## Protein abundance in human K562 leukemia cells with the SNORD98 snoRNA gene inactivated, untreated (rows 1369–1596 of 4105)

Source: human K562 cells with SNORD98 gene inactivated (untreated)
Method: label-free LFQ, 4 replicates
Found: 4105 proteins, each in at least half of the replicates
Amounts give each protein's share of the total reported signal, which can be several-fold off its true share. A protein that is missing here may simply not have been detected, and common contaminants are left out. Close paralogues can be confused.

| symbol | protein | amount (ppm) | detected in |
| --- | --- | --- | --- |
| MACF1 | Microtubule actin crosslinking factor 1 | 110 | 4/4 |
| GTF2F1 | General transcription factor IIF subunit 1 | 110 | 4/4 |
| TACC3 | Transforming acidic coiled-coil-containing protein 3 | 110 | 4/4 |
| ADD1 | Alpha-adducin | 110 | 4/4 |
| ABCB10 | ATP-binding cassette sub-family B member 10, mitochondrial | 110 | 4/4 |
| CLUH | Clustered mitochondria protein homolog | 110 | 4/4 |
| DYNLRB1/DYNLRB2 | Dynein light chain roadblock-type 1 | 110 | 4/4 |
| RRP15 | RRP15-like protein | 110 | 4/4 |
| M6PR | Cation-dependent mannose-6-phosphate receptor | 110 | 4/4 |
| RHEB | GTP-binding protein Rheb | 110 | 4/4 |
| AATF | Protein AATF | 110 | 4/4 |
| NQO2 | Ribosyldihydronicotinamide dehydrogenase [quinone] | 110 | 4/4 |
| THOC2 | THO complex subunit 2 | 110 | 4/4 |
| IDE | Insulin-degrading enzyme | 110 | 4/4 |
| RAP2B | Ras-related protein Rap-2b | 110 | 4/4 |
| VAMP7 | Vesicle-associated membrane protein 7 | 110 | 4/4 |
| PSME4 | Proteasome activator complex subunit 4 | 110 | 4/4 |
| GDI1 | Rab GDP dissociation inhibitor alpha | 110 | 4/4 |
| APOBEC3C | DNA dC->dU-editing enzyme APOBEC-3C | 110 | 4/4 |
| PSMG2 | Proteasome assembly chaperone 2 | 100 | 4/4 |
| WRN | Bifunctional 3'-5' exonuclease/ATP-dependent helicase WRN | 100 | 4/4 |
| GET3 | ATPase GET3 | 100 | 4/4 |
| STAU1 | Double-stranded RNA-binding protein Staufen homolog 1 | 100 | 4/4 |
| MAK16 | Protein MAK16 homolog | 100 | 4/4 |
| RBM15 | RNA-binding protein 15 | 100 | 4/4 |
| KYAT3 | Kynurenine--oxoglutarate transaminase 3 | 100 | 4/4 |
| PDCD11 | Protein RRP5 homolog | 100 | 4/4 |
| EEF2K | Eukaryotic elongation factor 2 kinase | 100 | 4/4 |
| SEC63 | Translocation protein SEC63 homolog | 100 | 4/4 |
| SUPT5H | Transcription elongation factor SPT5 | 100 | 4/4 |
| FECH | Ferrochelatase, mitochondrial | 100 | 4/4 |
| GFUS | GDP-L-fucose synthase | 100 | 4/4 |
| RPIA | Ribose-5-phosphate isomerase | 100 | 4/4 |
| HLTF | Helicase-like transcription factor | 100 | 4/4 |
| LSM3 | U6 snRNA-associated Sm-like protein LSm3 | 100 | 4/4 |
| AKAP9 | A-kinase anchor protein 9 | 100 | 4/4 |
| ITGB1 | Integrin beta-1 | 100 | 4/4 |
| EIF2B4 | Translation initiation factor eIF2B subunit delta | 100 | 4/4 |
| TSNAX | Translin-associated protein X | 100 | 4/4 |
| HMGN1 | Non-histone chromosomal protein HMG-14 | 100 | 4/4 |
| AFG3L2 | Mitochondrial inner membrane m-AAA protease component AFG3L2 | 100 | 4/4 |
| MRPL2 | Large ribosomal subunit protein uL2m | 100 | 3/4 |
| EXOSC2 | Exosome complex component RRP4 | 100 | 4/4 |
| PDCD5 | Programmed cell death protein 5 | 100 | 4/4 |
| SKIC8 | Superkiller complex protein 8 | 100 | 4/4 |
| CSTF1 | Cleavage stimulation factor subunit 1 | 100 | 4/4 |
| UBTF | Nucleolar transcription factor 1 | 100 | 4/4 |
| SRI | Sorcin | 100 | 4/4 |
| NDUFS3 | NADH dehydrogenase [ubiquinone] iron-sulfur protein 3, mitochondrial | 100 | 4/4 |
| NUP133 | Nuclear pore complex protein Nup133 | 100 | 4/4 |
| CMYA5 | Cardiomyopathy-associated protein 5 | 100 | 3/4 |
| SKP1 | S-phase kinase-associated protein 1 | 100 | 4/4 |
| MPST | 3-mercaptopyruvate sulfurtransferase | 100 | 4/4 |
| NDUFS7 | NADH dehydrogenase [ubiquinone] iron-sulfur protein 7, mitochondrial | 100 | 4/4 |
| BYSL | Bystin | 100 | 4/4 |
| ZMPSTE24 | CAAX prenyl protease 1 homolog | 100 | 4/4 |
| BTF3L4 | Transcription factor BTF3 homolog 4 | 100 | 4/4 |
| RPF2 | Ribosome production factor 2 homolog | 100 | 4/4 |
| MAN2C1 | Alpha-mannosidase 2C1 | 100 | 4/4 |
| TPP2 | Tripeptidyl-peptidase 2 | 100 | 4/4 |
| DBN1 | Drebrin | 100 | 4/4 |
| LETM1 | Mitochondrial proton/calcium exchanger protein | 100 | 4/4 |
| SMAP2 | Stromal membrane-associated protein 2 | 100 | 4/4 |
| THUMPD3 | tRNA (guanine(6)-N(2))-methyltransferase THUMP3 | 100 | 4/4 |
| TRMT10C | tRNA methyltransferase 10 homolog C | 100 | 4/4 |
| HK2 | Hexokinase-2 | 100 | 4/4 |
| NCAPG | Condensin complex subunit 3 | 100 | 4/4 |
| SYNE1 | Nesprin-1 | 100 | 4/4 |
| TMED7 | Transmembrane emp24 domain-containing protein 7 | 100 | 4/4 |
| OPA1 | Dynamin-like GTPase OPA1, mitochondrial | 100 | 4/4 |
| CMAS | N-acylneuraminate cytidylyltransferase | 100 | 4/4 |
| LTV1 | Protein LTV1 homolog | 100 | 4/4 |
| AP3M1 | AP-3 complex subunit mu-1 | 100 | 4/4 |
| BAZ1B | Tyrosine-protein kinase BAZ1B | 100 | 4/4 |
| SLC2A1 | Solute carrier family 2, facilitated glucose transporter member 1 | 99 | 4/4 |
| SARS2 | Serine--tRNA ligase, mitochondrial | 99 | 4/4 |
| NOC3L | Nucleolar complex protein 3 homolog | 99 | 4/4 |
| AKR1A1 | Aldo-keto reductase family 1 member A1 | 99 | 4/4 |
| CAPN2 | Calpain-2 catalytic subunit | 99 | 4/4 |
| BLTP3A | Bridge-like lipid transfer protein family member 3A | 99 | 4/4 |
| MTA3 | Metastasis-associated protein MTA3 | 99 | 4/4 |
| TK1 | Thymidine kinase, cytosolic | 99 | 4/4 |
| NRBP1 | Nuclear receptor-binding protein | 99 | 4/4 |
| UNC13D | Protein unc-13 homolog D | 99 | 4/4 |
| SEPTIN9 | Septin-9 | 99 | 4/4 |
| ZPR1 | Zinc finger protein ZPR1 | 99 | 4/4 |
| SCAF8 | SR-related and CTD-associated factor 8 | 99 | 4/4 |
| EXOSC9 | Exosome complex component RRP45 | 98 | 4/4 |
| DNPH1 | 5-hydroxymethyl-dUMP N-hydrolase | 98 | 4/4 |
| NPLOC4 | Nuclear protein localization protein 4 homolog | 98 | 4/4 |
| NFKBIE | NF-kappa-B inhibitor epsilon | 98 | 3/4 |
| ERO1A | ERO1-like protein alpha | 98 | 4/4 |
| OSBP | Oxysterol-binding protein 1 | 98 | 4/4 |
| CELF1 | CUGBP Elav-like family member 1 | 98 | 4/4 |
| WBP11 | WW domain-binding protein 11 | 98 | 4/4 |
| SART3 | Spliceosome associated factor 3, U4/U6 recycling protein | 98 | 4/4 |
| CPPED1 | Serine/threonine-protein phosphatase CPPED1 | 98 | 4/4 |
| DCTN1 | Dynactin subunit 1 | 98 | 4/4 |
| RIDA | 2-iminobutanoate/2-iminopropanoate deaminase | 98 | 4/4 |
| AP3D1 | AP-3 complex subunit delta-1 | 98 | 4/4 |
| GLS | Glutaminase kidney isoform, mitochondrial | 98 | 4/4 |
| CASP3 | Caspase-3 | 97 | 4/4 |
| PSPH | Phosphoserine phosphatase | 97 | 4/4 |
| TMEM43 | Transmembrane protein 43 | 97 | 4/4 |
| EIF2D | Eukaryotic translation initiation factor 2D | 97 | 4/4 |
| GTF2F2 | General transcription factor IIF subunit 2 | 97 | 4/4 |
| STAM | Signal transducing adapter molecule 1 | 97 | 4/4 |
| PTCD3 | Small ribosomal subunit protein mS39 | 97 | 4/4 |
| NUP85 | Nuclear pore complex protein Nup85 | 97 | 4/4 |
| PIN1 | Peptidyl-prolyl cis-trans isomerase NIMA-interacting 1 | 97 | 4/4 |
| RFC5 | Replication factor C subunit 5 | 97 | 4/4 |
| RNF2 | E3 ubiquitin-protein ligase RING2 | 97 | 4/4 |
| YOD1 | Ubiquitin thioesterase OTU1 | 96 | 4/4 |
| HDLBP | Vigilin | 96 | 4/4 |
| IGF2BP2 | Insulin-like growth factor 2 mRNA-binding protein 2 | 96 | 4/4 |
| TRMT2A | tRNA (uracil-5-)-methyltransferase homolog A | 96 | 4/4 |
| SRP54 | Signal recognition particle subunit SRP54 | 96 | 4/4 |
| POLR2B | DNA-directed RNA polymerase II subunit RPB2 | 96 | 4/4 |
| IKBKB | Inhibitor of nuclear factor kappa-B kinase subunit beta | 96 | 3/4 |
| METAP1 | Methionine aminopeptidase 1 | 96 | 4/4 |
| MAP2K1 | Dual specificity mitogen-activated protein kinase kinase 1 | 96 | 4/4 |
| DAP3 | Small ribosomal subunit protein mS29 | 96 | 4/4 |
| RIOK2 | Serine/threonine-protein kinase RIO2 | 96 | 4/4 |
| DNASE2 | Deoxyribonuclease-2-alpha | 96 | 4/4 |
| EPB41L2 | Band 4.1-like protein 2 | 95 | 4/4 |
| APIP | Methylthioribulose-1-phosphate dehydratase | 95 | 4/4 |
| PLD3 | 5'-3' exonuclease PLD3 | 95 | 4/4 |
| MOV10 | Helicase MOV-10 | 95 | 4/4 |
| DCXR | L-xylulose reductase | 95 | 4/4 |
| EIF2B5 | Translation initiation factor eIF2B subunit epsilon | 95 | 4/4 |
| DENR | Density-regulated protein | 95 | 4/4 |
| PPP2R1B | Serine/threonine-protein phosphatase 2A 65 kDa regulatory subunit A beta isoform | 95 | 4/4 |
| SMC3 | Structural maintenance of chromosomes protein 3 | 95 | 4/4 |
| PACSIN2 | Protein kinase C and casein kinase substrate in neurons protein 2 | 95 | 4/4 |
| UBE2V2 | Ubiquitin-conjugating enzyme E2 variant 2 | 94 | 4/4 |
| PPAN | Suppressor of SWI4 1 homolog | 94 | 4/4 |
| NTMT1 | N-terminal Xaa-Pro-Lys N-methyltransferase 1 | 94 | 4/4 |
| SPCS1 | Signal peptidase complex subunit 1 | 94 | 4/4 |
| HMGCS1 | Hydroxymethylglutaryl-CoA synthase, cytoplasmic | 94 | 4/4 |
| CSK | Tyrosine-protein kinase CSK | 94 | 4/4 |
| XPNPEP1 | Xaa-Pro aminopeptidase 1 | 94 | 4/4 |
| RAP2C | Ras-related protein Rap-2c | 94 | 3/4 |
| NOP14 | Nucleolar protein 14 | 94 | 4/4 |
| NUP35 | Nucleoporin NUP35 | 94 | 4/4 |
| SYMPK | Symplekin | 94 | 4/4 |
| GNB1 | Guanine nucleotide-binding protein G(I)/G(S)/G(T) subunit beta-1 | 93 | 4/4 |
| TOR1AIP1 | Torsin-1A-interacting protein 1 | 93 | 4/4 |
| THOC3 | THO complex subunit 3 | 93 | 4/4 |
| BRD4 | Bromodomain-containing protein 4 | 93 | 4/4 |
| NUP58 | Nucleoporin p58/p45 | 93 | 4/4 |
| SPTLC1 | Serine palmitoyltransferase 1 | 93 | 4/4 |
| EIF1 | Eukaryotic translation initiation factor 1 | 93 | 4/4 |
| LAMTOR3 | Ragulator complex protein LAMTOR3 | 92 | 4/4 |
| WDR18 | WD repeat-containing protein 18 | 92 | 4/4 |
| OTUD7B | OTU domain-containing protein 7B | 92 | 4/4 |
| LIG1 | DNA ligase 1 | 92 | 4/4 |
| SUCLG2 | Succinate--CoA ligase [GDP-forming] subunit beta, mitochondrial | 92 | 4/4 |
| RTN1 | Reticulon-1 | 92 | 4/4 |
| TWF2 | Twinfilin-2 | 92 | 4/4 |
| TIMM17B | Mitochondrial import inner membrane translocase subunit Tim17-B | 92 | 4/4 |
| MTHFD1L | Monofunctional C1-tetrahydrofolate synthase, mitochondrial | 92 | 4/4 |
| ILKAP | Integrin-linked kinase-associated serine/threonine phosphatase 2C | 92 | 4/4 |
| MPDU1 | Mannose-P-dolichol utilization defect 1 protein | 92 | 4/4 |
| KDM3B | Lysine-specific demethylase 3B | 92 | 4/4 |
| SEC11A | Signal peptidase complex catalytic subunit SEC11A | 92 | 4/4 |
| PRPSAP2 | Phosphoribosyl pyrophosphate synthase-associated protein 2 | 92 | 4/4 |
| WDR74 | WD repeat-containing protein 74 | 91 | 4/4 |
| EXOSC7 | Exosome complex component RRP42 | 91 | 4/4 |
| DNMT1 | DNA (cytosine-5)-methyltransferase 1 | 91 | 4/4 |
| AP3B1 | AP-3 complex subunit beta-1 | 91 | 4/4 |
| THOP1 | Thimet oligopeptidase | 91 | 4/4 |
| SLC25A4 | ADP/ATP translocase 1 | 91 | 4/4 |
| GALNT2 | Polypeptide N-acetylgalactosaminyltransferase 2 | 91 | 4/4 |
| DCAF13 | DDB1- and CUL4-associated factor 13 | 91 | 4/4 |
| AUP1 | Lipid droplet-regulating VLDL assembly factor AUP1 | 91 | 4/4 |
| GTPBP1 | GTP-binding protein 1 | 91 | 4/4 |
| AP1M1 | AP-1 complex subunit mu-1 | 91 | 4/4 |
| FTSJ3 | pre-rRNA 2'-O-ribose RNA methyltransferase FTSJ3 | 91 | 4/4 |
| PLXNA1 | Plexin-A1 | 91 | 4/4 |
| SSU72 | RNA polymerase II subunit A C-terminal domain phosphatase SSU72 | 91 | 2/4 |
| ATP6V0C | V-type proton ATPase 16 kDa proteolipid subunit c | 91 | 4/4 |
| MDC1 | Mediator of DNA damage checkpoint protein 1 | 91 | 4/4 |
| BOLA2 | BolA-like protein 2 | 91 | 4/4 |
| LSM6 | U6 snRNA-associated Sm-like protein LSm6 | 91 | 4/4 |
| TRIP13 | Pachytene checkpoint protein 2 homolog | 90 | 4/4 |
| NSF | Vesicle-fusing ATPase | 90 | 4/4 |
| PPP1R8 | Nuclear inhibitor of protein phosphatase 1 | 90 | 4/4 |
| TIPRL | TIP41-like protein | 90 | 4/4 |
| EXOSC1 | Exosome complex component CSL4 | 90 | 4/4 |
| PITRM1 | Presequence protease, mitochondrial | 90 | 4/4 |
| SUPV3L1 | ATP-dependent RNA helicase SUPV3L1, mitochondrial | 90 | 4/4 |
| DHFR | Dihydrofolate reductase | 90 | 4/4 |
| RIF1 | Telomere-associated protein RIF1 | 89 | 4/4 |
| WDR4 | tRNA (guanine-N(7)-)-methyltransferase non-catalytic subunit WDR4 | 89 | 4/4 |
| ZNF638 | Zinc finger protein 638 | 89 | 4/4 |
| ATP6V0A2 | V-type proton ATPase 116 kDa subunit a 2 | 89 | 4/4 |
| PRMT3 | Protein arginine N-methyltransferase 3 | 89 | 4/4 |
| COPS2 | COP9 signalosome complex subunit 2 | 89 | 4/4 |
| DNAJB11 | DnaJ homolog subfamily B member 11 | 89 | 4/4 |
| NUP153 | Nuclear pore complex protein Nup153 | 89 | 4/4 |
| MRPS9 | Small ribosomal subunit protein uS9m | 89 | 4/4 |
| GORASP2 | Golgi reassembly-stacking protein 2 | 89 | 4/4 |
| NECAP2 | Adaptin ear-binding coat-associated protein 2 | 88 | 4/4 |
| CTSB | Cathepsin B | 88 | 4/4 |
| MEPCE | 7SK snRNA methylphosphate capping enzyme | 88 | 4/4 |
| RBM10 | RNA-binding protein 10 | 88 | 4/4 |
| HEXB | Beta-hexosaminidase subunit beta | 88 | 4/4 |
| NDUFA8 | NADH dehydrogenase [ubiquinone] 1 alpha subcomplex subunit 8 | 88 | 4/4 |
| ALDH2 | Aldehyde dehydrogenase, mitochondrial | 88 | 4/4 |
| RAD21 | Double-strand-break repair protein rad21 homolog | 88 | 4/4 |
| PRKACA | cAMP-dependent protein kinase catalytic subunit alpha | 88 | 4/4 |
| RALA | Ras-related protein Ral-A | 88 | 3/4 |
| SLTM | SAFB-like transcription modulator | 88 | 4/4 |
| NTPCR | Cancer-related nucleoside-triphosphatase | 88 | 4/4 |
| RRP1 | Ribosomal RNA processing protein 1 homolog A | 88 | 4/4 |
| ATG3 | Ubiquitin-like-conjugating enzyme ATG3 | 88 | 4/4 |
| MICOS13 | MICOS complex subunit MIC13 | 88 | 4/4 |
| CSNK2A2 | Casein kinase II subunit alpha' | 87 | 4/4 |
| DHRS2 | Dehydrogenase/reductase SDR family member 2, mitochondrial | 87 | 4/4 |
| RAB11FIP1 | Rab11 family-interacting protein 1 | 87 | 4/4 |
| PAK1IP1 | p21-activated protein kinase-interacting protein 1 | 87 | 4/4 |
| CSTF2T | Cleavage stimulation factor subunit 2 tau variant | 87 | 4/4 |
| RELA | Transcription factor p65 | 87 | 4/4 |
| AKAP8L | A-kinase anchor protein 8-like | 87 | 4/4 |
| PPIG | Peptidyl-prolyl cis-trans isomerase G | 87 | 4/4 |
| CLTA | Clathrin light chain A | 86 | 4/4 |
| CHTOP | Chromatin target of PRMT1 protein | 86 | 4/4 |
| SCP2 | Sterol carrier protein 2 | 86 | 4/4 |